# TAF1L (Transcription initiation factor TFIID subunit 1-like), Homo sapiens

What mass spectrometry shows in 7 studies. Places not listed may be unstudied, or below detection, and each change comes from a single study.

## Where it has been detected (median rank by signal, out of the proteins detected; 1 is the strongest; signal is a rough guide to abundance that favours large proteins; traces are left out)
  thyroid  no. 210 of 1900 (1 study)
  lymph node  no. 570 of 2000 (1 study)
  choroid plexus organoids  no. 1400 of 6300 (1 study)
  trophectoderm-like cells  no. 5100 of 8600 (1 study)
  HT-29 cells  no. 5600 of 9400 (2 studies)

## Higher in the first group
  basal-out suspension culture vs Matrigel culture, both in differentiation medium for 6 days [human jejunal enteroids derived from adult stem cells]: 10-fold (n=4)

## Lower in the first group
  day 60 vs day 5 of maturation, wild type [human iPSC-derived cardiomyocytes]: 9.5-fold (n=3)
  day 60 vs day 5 of maturation, cTnC D65A mutant [human iPSC-derived cardiomyocytes]: 6.8-fold (n=3)